MTMR7 Phosphatidylinositol-3-phosphate phosphatase MTMR7, Homo sapiens

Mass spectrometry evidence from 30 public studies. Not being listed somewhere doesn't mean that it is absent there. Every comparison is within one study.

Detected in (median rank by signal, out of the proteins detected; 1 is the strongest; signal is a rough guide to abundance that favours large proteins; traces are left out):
pancreatic islets [#3000 of 6900 (1 study)]
iPSC-derived neurons [#3300 of 8100 (3 studies, 2900 to 5600)]
iPSC-derived cortical neurons [#2600 of 4600 (1 study)]
iPSC-derived dopaminergic neurons [#3800 of 8800 (1 study)]
substantia nigra [#3000 of 5200 (1 study)]
white matter [#3500 of 6900 (1 study)]
temporal cortex [#3000 of 4800 (2 studies, 2600 to 3300)]
blastocyst [#3500 of 5800 (1 study)]
cerebral cortex [#3600 of 6100 (2 studies, 3100 to 4200)]
perirhinal cortex [#3300 of 4900 (1 study)]
dentate gyrus [#3300 of 4900 (1 study)]
induced neurons [#4100 of 7600 (3 studies, 3100 to 5200)]
prefrontal cortex [#4400 of 8500 (1 study)]
CA1 region of hippocampus [#3700 of 5300 (1 study)]
hippocampus [#3700 of 5300 (1 study)]
placenta barrier model [#4400 of 7000 (1 study)]
brain [#4300 of 6300 (1 study)]
MAST109 cells [#5600 of 8700 (1 study)]
lymphoma cell lines [#6000 of 9100 (1 study)]
Merkel cell carcinoma xenograft tumor (Homo sapiens with Mus musculus) [#7200 of 11000 (1 study)]

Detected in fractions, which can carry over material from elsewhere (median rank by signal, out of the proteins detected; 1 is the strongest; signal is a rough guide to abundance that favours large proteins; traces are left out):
angular gyrus, sarkosyl-insoluble fraction [#1500 of 7500 (1 study)]

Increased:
10-week cortical organoids differentiated from human induced pluripotent stem cells vs human induced pluripotent stem cells (UCLiOO017-A-1 line); cortical organoids (IDMA medium) vs undifferentiated iPSCs: 2.3× (n=3)
10-week cortical organoids differentiated from human induced pluripotent stem cells vs human induced pluripotent stem cells (UCLiOO017-A-1 line); cortical organoids (BrainPhys medium) vs undifferentiated iPSCs: 2.3× (n=3)
human hiPSC-derived Ngn2-induced neurons vs human hiPSCs; Ngn2-induced neurons (18 days) vs hiPSCs: 7.2× (n=2)
H9 human embryonic stem cells differentiating into induced neurons by NGN2 induction; day 10 vs day 0 of neuronal differentiation: 1.7× (n=2)
H9 human embryonic stem cells differentiating into induced neurons by NGN2 induction; day 12 vs day 0 of neuronal differentiation: 2.5× (n=2)
human iPSC-derived NGN2-induced glial-free excitatory neurons (igNeurons) differentiated from iPSCs; 9 days of differentiation vs undifferentiated iPSCs: quantified only in Day 9 (n=3)
human iPSC-derived NGN2-induced glial-free excitatory neurons (igNeurons) differentiated from iPSCs; day 40 neurons vs undifferentiated iPSCs: quantified only in Day 40 (n=3)
human iPSC-derived cells carrying doxycycline-inducible NGN2, cultured feeder-free; day 7 of neuronal induction vs undifferentiated iPSCs: 7.1× (n=3)
human iPSC-derived cells carrying doxycycline-inducible NGN2, cultured feeder-free; day 14 of neuronal induction vs undifferentiated iPSCs: 7.8× (n=3)
human KOLF2.1J iPSCs differentiated into neurons in culture; day 7 of neuronal differentiation vs undifferentiated iPSCs: 3.4× (n=5)
human KOLF2.1J iPSCs differentiated into neurons in culture; day 10 of neuronal differentiation vs undifferentiated iPSCs: 5.1× (n=5)
human KOLF2.1J iPSCs differentiated into neurons in culture; day 14 of neuronal differentiation vs undifferentiated iPSCs: 6× (n=5)
human KOLF2.1J iPSCs differentiated into neurons in culture; day 21 of neuronal differentiation vs undifferentiated iPSCs: 6.7× (n=5)
human KOLF2.1J iPSCs differentiated into neurons in culture; day 28 of neuronal differentiation vs undifferentiated iPSCs: 5.3× (n=5)
human LUHMES cells differentiated towards neurons in culture; day 15 of differentiation vs day 0, wild type: quantified only in WT day 15 (n=3)
human naive pluripotent stem cells differentiated in 2D culture toward trophectoderm; 2% DMSO vs N2B27 medium without DMSO: 2×

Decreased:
H9 human embryonic stem cells differentiating into induced neurons by NGN2 induction; day 4 vs day 0 of neuronal differentiation: 1.4× (n=2)
human induced pluripotent stem cells differentiated into keratinocytes in culture; day 17 of differentiation vs day 0: 2.3× (n=5)
human induced pluripotent stem cells differentiated into keratinocytes in culture; passage 0 vs day 17 of differentiation: quantified only in Day 17 (n=5)

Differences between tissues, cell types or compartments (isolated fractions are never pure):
guanidine-HCl extracts of thoracic aortic aneurysm tissue from patients; anion exchange late peak vs early peak: quantified only in AEX early peak (n=3)